## TOLLIP Toll-interacting protein in Macaca mulatta

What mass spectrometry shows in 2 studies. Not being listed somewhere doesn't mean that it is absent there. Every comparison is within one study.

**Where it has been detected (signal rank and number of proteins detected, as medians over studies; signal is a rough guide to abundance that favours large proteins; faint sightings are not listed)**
* hippocampus | rank 920 of 5800 (1 study)
* superior temporal gyrus | rank 1000 of 6000 (1 study)
* supramarginal gyrus | rank 1100 of 6200 (1 study)
* frontal pole | rank 1100 of 6000 (1 study)
* hypothalamus | rank 1100 of 6100 (1 study)
* primary visual cortex | rank 530 of 1200 (1 study)
* entorhinal cortex | rank 540 of 1300 (1 study)
* fallopian tube | rank 1500 of 6400 (1 study)
* dorsolateral prefrontal cortex | rank 680 of 1100 (1 study)
* lung | rank 1700 of 6200 (1 study)
* pancreas | rank 1700 of 5300 (1 study)
* ovary | rank 2000 of 4400 (1 study)
* femoral vein | rank 1900 of 3300 (1 study)
* cecum | rank 2700 of 6500 (1 study)
* uterus | rank 2400 of 4800 (1 study)
* thymus | rank 2900 of 6800 (1 study)
* duodenum | rank 2700 of 5900 (1 study)